Title: Dcaf13, DDB1- and CUL4-associated factor 13, Mus musculus

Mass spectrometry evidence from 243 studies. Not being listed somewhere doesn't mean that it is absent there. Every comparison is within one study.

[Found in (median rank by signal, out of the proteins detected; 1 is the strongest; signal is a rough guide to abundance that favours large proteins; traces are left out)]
- B16-F10 cells	no. 960 of 7400 (1 study)
- N9 microglia	no. 970 of 6300 (1 study)
- MH22a cells	no. 1100 of 6300 (1 study)
- NSC-34 cells	no. 1100 of 6300 (1 study)
- activated CD4+ T cells	no. 1000 of 4600 (2 studies, 710 to 1300)
- BMA3.1A7 cells	no. 1100 of 5500 (1 study)
- spermatogonia	no. 1200 of 5900 (2 studies, 650 to 1700)
- E0771 cells	no. 1300 of 6000 (1 study)
- Th2 cells	no. 1400 of 7200 (2 studies, 1200 to 1600)
- CGR8 cells	no. 1300 of 6000 (1 study)
- blood progenitor cells	no. 1500 of 8300 (1 study)
- retinal progenitor cells	no. 1200 of 4700 (1 study)
- pluripotent stem cells	no. 1500 of 7000 (1 study)
- J774A.1 cells	no. 1400 of 5900 (1 study)
- BV-2 cells	no. 1400 of 6100 (4 studies, 1100 to 2500)
- embryo	no. 1400 of 5700 (1 study)
- Th17 cells	no. 1300 of 4600 (2 studies, 660 to 1900)
- head	no. 1500 of 5800 (1 study)
- gastruloids	no. 1400 of 5000 (1 study)
- MIN6 cells	no. 1800 of 8300 (1 study)
- muscle satellite cells	no. 1100 of 2700 (1 study)
- lung adenocarcinoma cells	no. 1500 of 5500 (1 study)
- embryonic stem cells	no. 1400 of 5000 (23 studies, middle half 1200 to 1700)
- ML-1 cells	no. 1800 of 7000 (1 study)
- LLC cells	no. 1600 of 5500 (1 study)
- spermatocytes	no. 1800 of 7000 (1 study)
- muscle stem cells	no. 1800 of 6900 (1 study)
- posterior presomitic mesoderm	no. 1900 of 7400 (1 study)
- naive CD4+ T cells	no. 1400 of 4200 (2 studies, 570 to 2300)
- CD8+ T cells	no. 1800 of 6600 (13 studies, middle half 1600 to 1900)
- activated B cells	no. 2000 of 7800 (2 studies, 1500 to 2500)
- lymph node T cells	no. 2000 of 7000 (1 study)
- anterior presomitic mesoderm	no. 2000 of 7500 (1 study)
- T cells	no. 1800 of 6100 (3 studies, 1700 to 2700)
- somites	no. 2100 of 7500 (1 study)
- IMG microglial cells	no. 2100 of 7700 (2 studies, 1500 to 2700)
- Hepa 1-6 cells	no. 1900 of 6100 (2 studies, 740 to 3100)
- kidney medullary cells	no. 1600 of 4200 (1 study)
- Neuro-2a cells	no. 2100 of 6900 (3 studies, 1800 to 2100)
- cytotoxic T cells	no. 2000 of 6600 (5 studies, 1800 to 2300)
- immortalized bone marrow-derived macrophages	no. 1700 of 4400 (5 studies, 1300 to 2000)
- bone marrow inflammatory monocytes	no. 2100 of 6700 (1 study)
- Ba/F3 cells	no. 1900 of 5300 (2 studies, 1700 to 2000)
- blastocyst	no. 1800 of 5100 (2 studies, 1800 to 1900)
- preCFU-E bone marrow progenitors	no. 1700 of 4400 (1 study)
- RAW264.7 cells	no. 2000 of 5300 (3 studies, 1700 to 2500)
- small cell lung cancer cells	no. 2000 of 5700 (1 study)
- Y1 cells	no. 1600 of 3400 (1 study)
- fibroblasts	no. 2200 of 6400 (2 studies, 1700 to 2800)
- MEF cells	no. 2000 of 5100 (1 study)
- CD4+ T cells	no. 2400 of 7100 (7 studies, 2000 to 3300)
- primary myoblasts	no. 2100 of 5000 (2 studies, 1400 to 2700)
- intestinal crypts	no. 1900 of 4100 (1 study)
- pancreatic epithelial cells	no. 2200 of 5400 (1 study)
- hematopoietic progenitor cells	no. 2400 of 6600 (1 study)
- mIMCD-3 cells	no. 2100 of 5100 (2 studies, 2000 to 2300)
- T-cell blasts	no. 2000 of 4100 (1 study)
- tenocytes	no. 2400 of 6200 (1 study)
- Pfa1 embryonic fibroblasts	no. 1600 of 2800 (1 study)
- cortical astrocytes	no. 2500 of 6500 (1 study)
- lung tumor-derived cells	no. 1400 of 2000 (1 study)
- embryonic fibroblasts	no. 2500 of 6400 (19 studies, middle half 1700 to 2800)
- cancer-associated fibroblasts	no. 2300 of 5500 (1 study)
- NIH-3T3 cells	no. 2300 of 4900 (7 studies, 1800 to 3600)
- naive CD8+ T cells	no. 2300 of 4700 (2 studies, 1800 to 2800)
- immortalized macrophages	no. 2400 of 4900 (1 study)
- LM3 cells	no. 2600 of 5800 (1 study)
- preMegE bone marrow progenitors	no. 2200 of 4200 (1 study)
- MutuDC cells	no. 2700 of 6400 (1 study)
- marginal zone B cells	no. 2400 of 4900 (1 study)
- splenic marginal zone B cells	no. 2400 of 4900 (1 study)
- B cells	no. 2700 of 6000 (3 studies, 1500 to 2800)
- colon epithelial cells	no. 2800 of 6200 (2 studies, 2700 to 2800)
- Hoxb8 progenitor cells	no. 2400 of 4800 (1 study)
- hepatoma cells	no. 3200 of 8600 (1 study)
- spleen B cells	no. 2700 of 5900 (2 studies, 2600 to 2900)
- colon epithelium (Mus musculus with Citrobacter rodentium)	no. 2900 of 6300 (1 study)
- bone marrow pro/pre-B cells	no. 2400 of 4200 (1 study)
- γδT17 cells	no. 2900 of 6100 (1 study)
- bone marrow-derived macrophages	no. 3000 of 6300 (4 studies, 2800 to 4400)
- hepatocytes	no. 3300 of 7700 (2 studies, 2700 to 3900)
- thymus	no. 3400 of 7900 (2 studies, 3200 to 3600)
- AML12 cells	no. 2400 of 4100 (3 studies, 2300 to 3600)
- embryo head	no. 3300 of 7400 (1 study)
- intestinal organoids	no. 2800 of 5300 (2 studies, 2600 to 3100)
- spinal cord stem cell cultures	no. 2800 of 4900 (1 study)
- paw skin	no. 3400 of 6900 (2 studies, 3300 to 3500)
- C2C12 cells	no. 3200 of 6100 (2 studies, 3100 to 3300)
- AML cells	no. 3100 of 5600 (1 study)
- natural killer cells	no. 2800 of 4600 (2 studies, 2400 to 3200)
- spleen	no. 3800 of 8100 (7 studies, 2200 to 4300)
- neural stem cells	no. 3300 of 6200 (2 studies, 2100 to 4600)
- kidney tubules	no. 3400 of 6600 (1 study)
- Pfa1 cells	no. 2700 of 4100 (1 study)
- colon	no. 4100 of 8800 (3 studies, 3100 to 4300)
- microglia	no. 3700 of 7000 (3 studies, 990 to 4200)
- colon (Mus musculus with Citrobacter rodentium)	no. 3100 of 4700 (1 study)
- activated splenocytes	no. 3200 of 5000 (1 study)
- kidney	no. 4200 of 8700 (2 studies, 2900 to 5500)
- pancreatic cancer cells	no. 3800 of 7100 (1 study)
- B16 cells	no. 3500 of 5600 (1 study)
- macrophages	no. 3500 of 5500 (2 studies, 3500 to 3600)
- cortical neurons	no. 3700 of 6000 (3 studies, 3300 to 4200)
- bEnd.3 cells	no. 3600 of 5600 (1 study)
- lung fibroblasts	no. 4100 of 7100 (1 study)
- spinal cord neural stem cells	no. 3600 of 5400 (1 study)
- ovary	no. 4400 of 7900 (1 study)
- kidney glomerulus	no. 4600 of 8800 (1 study)
- testis	no. 4700 of 8900 (2 studies, 4200 to 5200)
- spinal cord macrophages	no. 4600 of 8400 (1 study)
- round spermatids	no. 4200 of 7000 (1 study)
- liver	no. 4100 of 6500 (13 studies, middle half 3700 to 5000)
- dorsal root ganglion	no. 4800 of 8800 (2 studies, 4700 to 4900)
- intestinal epithelial cells	no. 4400 of 7300 (1 study)
- large intestine	no. 4500 of 7300 (1 study)
- splenic red pulp macrophages	no. 4400 of 6400 (1 study)
- primary neurons	no. 5300 of 9200 (1 study)
- peritoneal macrophages	no. 4700 of 6800 (1 study)
- glomeruli	no. 5700 of 9700 (1 study)
- stomach	no. 4800 of 7100 (1 study)
- pancreas	no. 5400 of 7900 (1 study)
- brain	no. 6400 of 9700 (2 studies, 6300 to 6400)
- lung	no. 6300 of 9100 (2 studies, 5800 to 6800)

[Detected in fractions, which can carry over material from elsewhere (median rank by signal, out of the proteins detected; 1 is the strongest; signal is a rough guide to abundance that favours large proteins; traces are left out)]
- pluripotent stem cells, chromatin	no. 280 of 5600 (1 study)
- embryonic stem cells, mitotic chromosomes	no. 360 of 3100 (1 study)
- embryonic stem cells, nucleus	no. 450 of 4900 (2 studies, 200 to 700)
- embryonic stem cells, chromatin	no. 460 of 3400 (6 studies, 100 to 560)
- iKras PDAC cells, RNA-bound proteins (OOPS interface)	no. 640 of 2600 (1 study)
- early differentiated embryonic stem cells, chromatin	no. 980 of 4200 (1 study)
- epiblast stem cells, chromatin	no. 1100 of 4000 (1 study)
- C2C12 cells, nucleus	no. 1600 of 5800 (1 study)

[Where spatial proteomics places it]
- nucleus	liver, RAW264.7 cells
- nucleus, non-chromatin	E14TG2a cells

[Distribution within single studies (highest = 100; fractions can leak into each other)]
- blastocyst 100, morula 64, 8-cell embryo 49, 4-cell embryo 15
- BV-2 cells 100, microglia 34, cultured microglia 9
- fractions of neural stem cells: nucleus 100, cytosol 18, whole 14

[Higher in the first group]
- mouse oocytes and preimplantation embryos; 8-cell embryo vs 4-cell embryo: 2.8× (n=3)
- primary B cells from mouse lymph nodes, activated in culture; LPS + IL-4 stimulation vs naive: 3.5× (n=3)
- primary B cells from mouse lymph nodes; activated vs naive: 2.6× (n=3)
- CD19+ B cells sorted from lymph nodes of adult C57BL/6 mice; LPS and IL-4 (24 h) vs naive: 1.7× (n=3)
- splenic CD23+ B cells from mice, purified and stimulated in vitro; TLR9 ligand added vs none, in wild-type B cells stimulated with anti-IgM and anti-CD40: 1.3× (n=4)
- splenic CD23+ B cells from mice, purified and stimulated in vitro; TLR9 ligand added vs none, in Rock1 knockout B cells stimulated with anti-IgM and anti-CD40: 1.3× (n=4)
- B cells purified from lymph nodes of adult C57BL/6 mice; anti-CD40 + IL-4 (40 h) vs naive: 2.3× (n=3)
- B cells purified from lymph nodes of adult C57BL/6 mice; anti-IgM (40 h) vs naive: 1.9× (n=3)
- B cells purified from lymph nodes of adult C57BL/6 mice; anti-IgM + anti-CD40 (40 h) vs naive: 2.5× (n=3)
- B cells purified from lymph nodes of adult C57BL/6 mice; anti-IgM + anti-CD40 + IL-4 (40 h) vs naive: 2.4× (n=3)
- B cells purified from lymph nodes of adult C57BL/6 mice; anti-IgM + IL-4 (40 h) vs naive: 2.1× (n=3)
- blastocysts from C57BL/6J female x PWK/PhJ male mice, cultured in vitro from 8-cell embryos vs full-grown oocytes of C57BL/6J female mice; blastocyst vs full-grown oocyte: quantified only in Blastocyst (n=2)
- sorted CD45-intermediate B220-intermediate IgM-negative pro- and pre-B cell precursors from bone marrow of mice; leukemia with heterozygous mutant IL7R vs control pro/pre-B cells: 1.7× (n=3)
- sorted CD45-intermediate B220-intermediate IgM-negative pro- and pre-B cell precursors from bone marrow of mice; leukemia with homozygous mutant IL7R vs control pro/pre-B cells: 1.9× (n=3)
- primary CD4+ T cells from mice transduced with an empty vector; CD3/CD28 activation for 48 h vs non-stimulated, empty vector: 1.5× (n=4)
- CD8+ T cells from wild-type mice; CD3/CD28 stimulation for 48 h vs not stimulated, Foxk1 knockout: 1.7× (n=4)
- EpCAM+ colonic epithelial cells sorted from distal colon of C57BL/6 mice; wild-type C. rodentium-attached cells (6 dpi) vs uninfected: 1.6× (n=3)
- EpCAM+ colonic epithelial cells sorted from distal colon of C57BL/6 mice; CRM12 C. rodentium-attached cells (6 dpi) vs uninfected: 1.9× (n=3)
- mouse embryonic fibroblasts and early iPSC colonies during reprogramming with Yamanaka factors; CYLD-deficient vs wild-type, day 4 of reprogramming: 2× (n=3)
- mouse embryonic fibroblasts and early iPSC colonies during reprogramming with Yamanaka factors; day 3 vs day 0 of reprogramming, wild-type: 1.7× (n=3)
- mouse embryonic fibroblasts and early iPSC colonies during reprogramming with Yamanaka factors; day 3 vs day 0 of reprogramming, CYLD-deficient: 1.8× (n=3)
- intestinal epithelial cells isolated from the colon of mice; wild-type Citrobacter rodentium infection vs uninfected: 2.1× (n=2)
- liver of mice; liver-specific Lonp1 knockout vs wild type: 2× (n=3)
- mouse MBEC4 brain microvascular endothelial cells; low arginine vs normal arginine medium, both with DMSO: 2× (n=3)
- mouse MBEC4 brain microvascular endothelial cells; low arginine vs normal arginine medium, both with GCN2iB: 1.8× (n=3)
- mouse embryonic fibroblast (MEF) cells; osmotic stress (sucrose 450 mosm/L, 24 h) vs control medium, both mock transfected: 1.6× (n=5)
- mouse embryonic fibroblast (MEF) cells; osmotic stress (sucrose 450 mosm/L, 24 h) vs control medium, both Bpgm knockdown: 1.6× (n=5)
- naive CD4+ T cells purified from spleens of mice; 24 h activation with anti-CD3/CD28 vs resting, young mice: 7× (n=3)
- pancreas of mice; cerulein-induced acute pancreatitis vs sham: 1.5× (n=6)
- sorted male germ cells from mouse testis; round spermatids vs late diplotene spermatocytes: 2.5× (n=3)

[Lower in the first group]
- splenic follicular B cells from mice, sorted and activated in culture with anti-IgM and IL-4 for 24 h; Myc knockout vs control: 1.8× (n=3)
- EpCAM+ colonic epithelial cells sorted from distal colon of C57BL/6 mice; C. rodentium-attached vs non-attached cells, wild-type infection at 6 dpi: 2× (n=3)
- EpCAM+ colonic epithelial cells sorted from distal colon of C57BL/6 mice; C. rodentium-attached vs non-attached cells, CRM12 infection at 6 dpi: 1.5× (n=3)
- cultured mouse cells with mutant ZNG1 vs cultured mouse cells with wild-type ZNG1; ZNG1 mutant vs wild type, both with Beng50: 1.7× (n=4)
- mouse EPP2 pancreatic cancer cells with doxycycline-induced Cas9; Ctu1 knockout vs control, both with 50 nM rapamycin: 1.5× (n=5)
- mouse EPP2 pancreatic cancer cells with doxycycline-induced Cas9; Elp3 knockout vs control, both with 50 nM rapamycin: 1.7× (n=5)
- mouse EPP2 pancreatic cancer cells with doxycycline-induced Cas9; 50 nM rapamycin (40 h) vs DMSO in Ctu1 knockout cells: 1.8× (n=5)
- mouse EPP2 pancreatic cancer cells with doxycycline-induced Cas9; 50 nM rapamycin (40 h) vs DMSO in Elp3 knockout cells: 1.7× (n=5)
- neutrophils differentiated from mouse Hoxb8 cells for 4 days vs mouse Hoxb8 cell-derived progenitors, before differentiation; day 4 neutrophils vs day 0 progenitors, control cells: quantified only in d0 control (n=3)
- mini-gut organoids grown from mouse Lgr5+ intestinal stem cells in Matrigel; differentiated enterocyte-like state (Wnt inhibition with IWP-2) vs crypt-like state (Wnt stimulation with CHIR99021): 4.5× (n=3)
- mini-gut organoids grown in Matrigel from mouse Lgr5+ intestinal stem cells; differentiated (Wnt inhibition, IWP-2) vs crypt-like (Wnt stimulation, CHIR99021): 4.3× (n=3)
- macrophages differentiated in culture from mouse Hoxb8 progenitors with M-CSF; poly(I:C) (10 µg/ml, 24 h) vs untrained: 2× (n=4)
- cultured primary mouse mast cells; IgE and IL-4 vs untreated: 1.7× (n=4)
- cultured primary mouse mast cells; IgE, IL-4 and IL-33 vs untreated: 1.6× (n=4)
- mouse MH22a hepatoma cells; tirapazamine-resistant subline (kept in 5 µM tirapazamine) vs parental line: 1.4× (n=3)
- primary myoblasts isolated from mouse gastrocnemius muscle and expanded in culture; ERK inhibitor (24 h) vs DMSO: 2.7× (n=3)
- sorted male germ cells from mouse testis; early diplotene vs late pachytene spermatocytes: 2.2× (n=3)

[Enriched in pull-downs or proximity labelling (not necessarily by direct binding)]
- mitotic lysate pellet of metaphase-arrested mouse E14Tg2a embryonic stem cells; flow-sorted mitotic chromosomes vs mitotic lysate pellet: 4.7× (n=3)
- EU-RNA click-chemistry pull-downs from mouse embryonic stem cells; EU-labelled vs no-EU control, 0 h of NANOG degradation: quantified only in EU 0 h (n=3)
- EU-RNA click-chemistry pull-downs from mouse embryonic stem cells; EU-labelled vs no-EU control, 2 h of NANOG degradation: quantified only in EU 2 h (n=3)
- EU-RNA click-chemistry pull-downs from mouse embryonic stem cells; EU-labelled vs no-EU control, 6 h of NANOG degradation: 3.4× (n=3)
- streptavidin pull-downs of biotinylated proteins from S-phase synchronized mouse NIH3T3 cells; POLE3-TurboID pull-down vs control: quantified only in POLE3 (n=2)
- anti-FLAG pull-downs from nuclear extracts of mouse P19 cells expressing Trnp1; FLAG-Trnp1 pull-down vs untagged Trnp1 control: 2.2× (n=3)
- anti-EED pull-downs from mouse trophoblast stem cells; EED pull-down from wild-type vs Eed knockout cells: 4.8× (n=3)

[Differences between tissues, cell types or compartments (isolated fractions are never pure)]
- Mus musculus; liver vs brain: 1.5× higher (n=2)
- mouse neural stem cells; nucleus vs whole cell input: 7.1× higher (n=4)
- mouse neural stem cells; nucleus vs cytosol: 5.4× higher (n=4)
- Mus musculus; preCFU-E vs preMegE, both wild type: 1.5× higher (n=3)
- Mus musculus T-cell blasts; exosomes vs parental cell lysate: 14× lower (n=3)
- Mus musculus T-cell blasts; exosomes vs parental cell lysate: 4.2× lower (n=3)